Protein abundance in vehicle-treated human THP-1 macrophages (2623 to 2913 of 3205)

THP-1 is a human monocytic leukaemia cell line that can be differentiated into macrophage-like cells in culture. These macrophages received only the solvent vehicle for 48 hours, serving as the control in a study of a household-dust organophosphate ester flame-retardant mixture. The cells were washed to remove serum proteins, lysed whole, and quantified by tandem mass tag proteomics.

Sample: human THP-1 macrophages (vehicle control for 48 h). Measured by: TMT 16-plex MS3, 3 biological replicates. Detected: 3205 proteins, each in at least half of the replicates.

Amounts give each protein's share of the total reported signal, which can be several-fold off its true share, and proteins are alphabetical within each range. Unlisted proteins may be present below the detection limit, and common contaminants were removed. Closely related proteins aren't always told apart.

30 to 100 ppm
Gene,Protein
DAP3,Small ribosomal subunit protein mS29
NDUFB7,NADH dehydrogenase [ubiquinone] 1 beta subcomplex subunit 7
PIGK,GPI-anchor transamidase
PIK3C2A,Phosphatidylinositol 4-phosphate 3-kinase C2 domain-containing subunit alpha
SF3B5,Splicing factor 3B subunit 5

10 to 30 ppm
Gene name,Name
AACS,Acetoacetyl-CoA synthetase
AASDHPPT,L-aminoadipate-semialdehyde dehydrogenase-phosphopantetheinyl transferase
ABCC1,Multidrug resistance-associated protein 1
ABHD6,Monoacylglycerol lipase ABHD6
ACOX3,Peroxisomal acyl-coenzyme A oxidase 3
ADI1,Acireductone dioxygenase
ADPRH,ADP-ribosylhydrolase ARH1
AFG2B,ATPase family gene 2 protein homolog B
AGK,"Acylglycerol kinase, mitochondrial"
AGO2,Protein argonaute-2
AHNAK2,Protein AHNAK2
ALAD,Delta-aminolevulinic acid dehydratase
ALDH1B1,"Aldehyde dehydrogenase X, mitochondrial"
ALG12,"Dol-P-Man:Man(7)GlcNAc(2)-PP-Dol alpha-1,6-mannosyltransferase"
APOBEC3G,DNA dC->dU-editing enzyme APOBEC-3G
ARFGAP2,ADP-ribosylation factor GTPase-activating protein 2
ARHGAP4,Rho GTPase-activating protein 4
ARL2,ADP-ribosylation factor-like protein 2
ARMC10,Armadillo repeat-containing protein 10
ARRB2,Beta-arrestin-2
ATF3,Cyclic AMP-dependent transcription factor ATF-3
ATP6AP2,Renin receptor
ATPAF2,ATP synthase mitochondrial F1 complex assembly factor 2
BABAM2,BRISC and BRCA1-A complex member 2
BAG1,BAG family molecular chaperone regulator 1
BECN1,Beclin-1
BLOC1S1,Biogenesis of lysosome-related organelles complex 1 subunit 1
BOLA2,BolA-like protein 2
BRI3BP,BRI3-binding protein
C2CD2L,Phospholipid transfer protein C2CD2L
CARD9,Caspase recruitment domain-containing protein 9
CCT6B,T-complex protein 1 subunit zeta-2
CDKN2C,Cyclin-dependent kinase 4 inhibitor C
CHMP3,Charged multivesicular body protein 3
CLCC1,Chloride channel CLIC-like protein 1
CLPB,Mitochondrial disaggregase
CNBP,CCHC-type zinc finger nucleic acid binding protein
CNOT3,CCR4-NOT transcription complex subunit 3
COA7,Cytochrome c oxidase assembly factor 7
COG2,Conserved oligomeric Golgi complex subunit 2
COL7A1,Collagen alpha-1(VII) chain
COMMD5,COMM domain-containing protein 5
COPS7A,COP9 signalosome complex subunit 7a
COQ9,"Ubiquinone biosynthesis protein COQ9, mitochondrial"
CRIP1,Cysteine-rich protein 1
CRLF3,Cytokine receptor-like factor 3
CTR9,RNA polymerase-associated protein CTR9 homolog
CTSC,Dipeptidyl peptidase 1
CTSZ,Cathepsin Z
CUL4A,Cullin-4A
CUSTOS,Protein CUSTOS
CWC15,Spliceosome-associated protein CWC15 homolog
DCAF7,DDB1- and CUL4-associated factor 7
DCXR,L-xylulose reductase
DEF6,Differentially expressed in FDCP 6 homolog
DERA,Deoxyribose-phosphate aldolase
DERL1,Derlin-1
DHRS4,Dehydrogenase/reductase SDR family member 4
DOCK11,Dedicator of cytokinesis protein 11
DOK3,Docking protein 3
DPH5,Diphthine methyl ester synthase
DYM,Dymeclin
ECSIT,"Evolutionarily conserved signaling intermediate in Toll pathway, mitochondrial"
EDC4,Enhancer of mRNA-decapping protein 4
EFL1,Elongation factor-like GTPase 1
EGR2,E3 SUMO-protein ligase EGR2
EIF1AX,"Eukaryotic translation initiation factor 1A, X-chromosomal"
EIF4EBP2,Eukaryotic translation initiation factor 4E-binding protein 2
ELOVL5,Very long chain fatty acid elongase 5
EMC3,ER membrane protein complex subunit 3
EML4,Echinoderm microtubule-associated protein-like 4
ENO2,Gamma-enolase
ENOSF1,Mitochondrial enolase superfamily member 1
ENPP4,Bis(5'-adenosyl)-triphosphatase ENPP4
ERI3,ERI1 exoribonuclease 3
ESRRA,Steroid hormone receptor ERR1
EXOC2,Exocyst complex component 2
EXOC4,Exocyst complex component 4
FAM114A2,Protein FAM114A2
FBXO7,F-box only protein 7
FCGRT,IgG receptor FcRn large subunit p51
FCHO2,F-BAR domain only protein 2
GFUS,GDP-L-fucose synthase
GGH,Gamma-glutamyl hydrolase
GIPC3,PDZ domain-containing protein GIPC3
GLUL,Glutamine synthetase
GMPR2,GMP reductase 2
GNAI3,Guanine nucleotide-binding protein G(i) subunit alpha-3
GNB2,Guanine nucleotide-binding protein G(I)/G(S)/G(T) subunit beta-2
GNPTG,N-acetylglucosamine-1-phosphotransferase subunit gamma
GOLPH3L,Golgi phosphoprotein 3-like
GPAT4,Glycerol-3-phosphate acyltransferase 4
GTF2E1,General transcription factor IIE subunit 1
GTF2F1,General transcription factor IIF subunit 1
HEATR5B,HEAT repeat-containing protein 5B
HGH1,Protein HGH1 homolog
HLA-B,"HLA class I histocompatibility antigen, B alpha chain"
HMOX1,Heme oxygenase 1
HNRNPLL,Heterogeneous nuclear ribonucleoprotein L-like
HSPA4L,Heat shock 70 kDa protein 4L
HTATSF1,17S U2 SnRNP complex component HTATSF1
IFI30,Gamma-interferon-inducible lysosomal thiol reductase
IFIT3,Interferon-induced protein with tetratricopeptide repeats 3
IKBIP,Inhibitor of nuclear factor kappa-B kinase-interacting protein
IPO13,Importin-13
IQSEC2,IQ motif and SEC7 domain-containing protein 2
ITFG1,T-cell immunomodulatory protein
ITGB3,Integrin beta-3
JPT2,Jupiter microtubule associated homolog 2
JUN,Transcription factor Jun
KIF21B,Kinesin-like protein KIF21B
KIF2A,Kinesin-like protein KIF2A
KRR1,KRR1 small subunit processome component homolog
LAPTM5,Lysosomal-associated transmembrane protein 5
LPCAT2,Lysophosphatidylcholine acyltransferase 2
LPCAT3,Lysophospholipid acyltransferase 5
LPGAT1,Acyl-CoA:lysophosphatidylglycerol acyltransferase 1
LRCH4,Leucine-rich repeat and calponin homology domain-containing protein 4
LRRC57,Leucine-rich repeat-containing protein 57
LUZP1,Leucine zipper protein 1
MAN1B1,"Endoplasmic reticulum mannosyl-oligosaccharide 1,2-alpha-mannosidase"
MAP2K2,Dual specificity mitogen-activated protein kinase kinase 2
MAPK13,Mitogen-activated protein kinase 13
MBD3,Methyl-CpG-binding domain protein 3
MCCC1,"Methylcrotonoyl-CoA carboxylase subunit alpha, mitochondrial"
MCCC2,"Methylcrotonoyl-CoA carboxylase beta chain, mitochondrial"
MCM2,DNA replication licensing factor MCM2
MCM4,DNA replication licensing factor MCM4
MICAL2,[F-actin]-monooxygenase MICAL2
MKLN1,Muskelin
MOB4,MOB-like protein phocein
MRI1,Methylthioribose-1-phosphate isomerase
MRPL44,Large ribosomal subunit protein mL44
MRPL46,Large ribosomal subunit protein mL46
MRPS28,Small ribosomal subunit protein bS1m
MSR1,Macrophage scavenger receptor types I and II
MYL6B,Myosin light chain 6B
MYO1G,Unconventional myosin-Ig
NAA20,N-alpha-acetyltransferase 20
NBEAL2,Neurobeachin-like protein 2
NCDN,Neurochondrin
NCK1,SH2/SH3 adapter protein NCK1
NDUFA5,NADH dehydrogenase [ubiquinone] 1 alpha subcomplex subunit 5
NEK7,Serine/threonine-protein kinase Nek7
NELFCD,Negative elongation factor C/D
NELFE,Negative elongation factor E
NEMF,Ribosome quality control complex subunit NEMF
NGLY1,Peptide-N(4)-(N-acetyl-beta-glucosaminyl)asparagine amidase
NIPSNAP1,Protein NipSnap homolog 1
NOP2,28S rRNA (cytosine(4447)-C(5))-methyltransferase
NOP9,Nucleolar protein 9
NPC1,NPC intracellular cholesterol transporter 1
NPM3,Nucleoplasmin-3
NRGN,Neurogranin
NSA2,Ribosome biogenesis protein NSA2 homolog
NSMAF,Protein FAN
NSUN5,28S rRNA (cytosine-C(5))-methyltransferase
NT5DC2,5'-nucleotidase domain-containing protein 2
NT5DC3,5'-nucleotidase domain-containing protein 3
NUP133,Nuclear pore complex protein Nup133
NUP88,Nuclear pore complex protein Nup88
OGFR,Opioid growth factor receptor
OTULIN,Ubiquitin thioesterase otulin
PAG1,Phosphoprotein associated with glycosphingolipid-enriched microdomains 1
PDE12,"2',5'-phosphodiesterase 12"
PDPR,"Pyruvate dehydrogenase phosphatase regulatory subunit, mitochondrial"
PEX16,Peroxisomal membrane protein PEX16
PGM2L1,"Glucose 1,6-bisphosphate synthase"
PHIP,PH-interacting protein
PHKB,Phosphorylase b kinase regulatory subunit beta
PI4KA,Phosphatidylinositol 4-kinase alpha
PIGR,Polymeric immunoglobulin receptor
PIGT,GPI-anchor transamidase component PIGT
PITHD1,PITH domain-containing protein 1
PLA2G15,Lysosomal phospholipase A and acyltransferase
PLA2G4A,Cytosolic phospholipase A2
PLP2,Proteolipid protein 2
PLXND1,Plexin-D1
POLD1,DNA polymerase delta catalytic subunit
POLR2B,DNA-directed RNA polymerase II subunit RPB2
POLR2G,DNA-directed RNA polymerase II subunit RPB7
POM121C,Nuclear envelope pore membrane protein POM 121C
POU2F1,"POU domain, class 2, transcription factor 1"
PPM1B,Protein phosphatase 1B
PPP1R8,Nuclear inhibitor of protein phosphatase 1
PPP4C,Serine/threonine-protein phosphatase 4 catalytic subunit
PRAG1,Inactive tyrosine-protein kinase PRAG1
PRKAA1,5'-AMP-activated protein kinase catalytic subunit alpha-1
PRKACB,cAMP-dependent protein kinase catalytic subunit beta
PSMD5,26S proteasome non-ATPase regulatory subunit 5
PTBP3,Polypyrimidine tract-binding protein 3
PTER,N-acetyltaurine hydrolase
PTP4A1,Protein tyrosine phosphatase type IVA 1
PWWP4,Putative PWWP domain-containing DNA repair factor 4
PYGM,"Glycogen phosphorylase, muscle form"
QRICH1,Transcriptional regulator QRICH1
QSOX1,Sulfhydryl oxidase 1
RAB27A,Ras-related protein Rab-27A
RAB8B,Ras-related protein Rab-8B
RAB9A,Ras-related protein Rab-9A
RABGEF1,Rab5 GDP/GTP exchange factor
RAD21,Double-strand-break repair protein rad21 homolog
RAD50,DNA repair protein RAD50
RALB,Ras-related protein Ral-B
RASSF5,Ras association domain-containing protein 5
RBBP7,Histone-binding protein RBBP7
RELB,Transcription factor RelB
RFC2,Replication factor C subunit 2
RFC4,Replication factor C subunit 4
RIDA,2-iminobutanoate/2-iminopropanoate deaminase
RIMOC1,RAB7A-interacting MON1-CCZ1 complex subunit 1
RIMS3,Regulating synaptic membrane exocytosis protein 3
RINT1,RAD50-interacting protein 1
RMND5A,E3 ubiquitin-protein transferase RMND5A
RNF20,E3 ubiquitin-protein ligase BRE1A
RNF40,E3 ubiquitin-protein ligase BRE1B
RNPS1,RNA-binding protein with serine-rich domain 1
RPRD2,Regulation of nuclear pre-mRNA domain-containing protein 2
RUSF1,RUS family member 1
RXRB,Retinoic acid receptor RXR-beta
SAR1B,Small COPII coat GTPase SAR1B
SCAF4,SR-related and CTD-associated factor 4
SCOC,Short coiled-coil protein
SDCBP,Syntenin-1
SDHAF4,"Succinate dehydrogenase assembly factor 4, mitochondrial"
SEH1L,Nucleoporin SEH1
SEPTIN6,Septin-6
SEPTIN8,Septin-8
SIGMAR1,Sigma non-opioid intracellular receptor 1
SIPA1,Signal-induced proliferation-associated protein 1
SLC25A19,Mitochondrial thiamine pyrophosphate carrier
SLC37A2,Glucose-6-phosphate exchanger SLC37A2
SLTM,SAFB-like transcription modulator
SMAP,Small acidic protein
SMARCB1,SWI/SNF-related matrix-associated actin-dependent regulator of chromatin subfamily B member 1
SNAPIN,SNARE-associated protein Snapin
SNF8,Vacuolar-sorting protein SNF8
SNRPB2,U2 small nuclear ribonucleoprotein B''
SNX17,Sorting nexin-17
SPRY2,Protein sprouty homolog 2
SPTLC2,Serine palmitoyltransferase 2
SQSTM1,Sequestosome-1
STK38L,Serine/threonine-protein kinase 38-like
STX10,Syntaxin-10
STXBP1,Syntaxin-binding protein 1
SYNRG,Synergin gamma
TBC1D2,TBC1 domain family member 2A
TCP11L1,T-complex protein 11-like protein 1
TES,Testin
THOC1,THO complex subunit 1
THOC2,THO complex subunit 2
TIGAR,"Fructose-2,6-bisphosphatase TIGAR"
TIMM8A,Mitochondrial import inner membrane translocase subunit Tim8 A
TIMM8B,Mitochondrial import inner membrane translocase subunit Tim8 B
TM9SF4,Transmembrane 9 superfamily member 4
TMEM87A,Transmembrane protein 87A
TMTC1,Protein O-mannosyl-transferase TMTC1
TMTC3,Protein O-mannosyl-transferase TMTC3
TOR2A,Torsin-2A
TRA2B,Transformer-2 protein homolog beta
TRAPPC11,Trafficking protein particle complex subunit 11
TRMT2A,tRNA (uracil-5-)-methyltransferase homolog A
TRPV2,Transient receptor potential cation channel subfamily V member 2
TTI1,TELO2-interacting protein 1 homolog
TUBGCP3,Gamma-tubulin complex component 3
TYK2,Non-receptor tyrosine-protein kinase TYK2
UAP1,UDP-N-acetylhexosamine pyrophosphorylase
UBXN4,UBX domain-containing protein 4
UBXN7,UBX domain-containing protein 7
UNC119B,Protein unc-119 homolog B
UQCC2,Ubiquinol-cytochrome c reductase complex assembly factor 2
UQCRH,"Cytochrome b-c1 complex subunit 6, mitochondrial"
USF1,Upstream stimulatory factor 1
USP34,Ubiquitin carboxyl-terminal hydrolase 34
VAT1L,Synaptic vesicle membrane protein VAT-1 homolog-like
VIRMA,Protein virilizer homolog
VMA22,Vacuolar ATPase assembly protein VMA22
VPS51,Vacuolar protein sorting-associated protein 51 homolog
WASHC2C,WASH complex subunit 2C
WASL,Actin nucleation-promoting factor WASL
WDR3,WD repeat-containing protein 3
WDR45B,WD repeat domain phosphoinositide-interacting protein 3
YLPM1,YLP motif-containing protein 1
ZC3HC1,Zinc finger C3HC-type protein 1
ZNF706,Zinc finger protein 706
ZRANB2,Zinc finger Ran-binding domain-containing protein 2